Title: eef1a1o.L Elongation factor 1-alpha in Xenopus laevis [A0A1L8HFS9]

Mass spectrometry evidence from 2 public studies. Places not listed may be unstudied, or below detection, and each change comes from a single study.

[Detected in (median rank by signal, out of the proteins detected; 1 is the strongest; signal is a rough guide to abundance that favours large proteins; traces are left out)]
- blastomeres [rank 14 of 100 (1 study)]
- D11 blastomere [rank 75 of 430 (1 study)]

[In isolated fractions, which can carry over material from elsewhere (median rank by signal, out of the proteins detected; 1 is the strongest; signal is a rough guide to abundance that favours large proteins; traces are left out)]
- D11 blastomere, aspirated subcellular portion [rank 8 of 1200 (1 study)]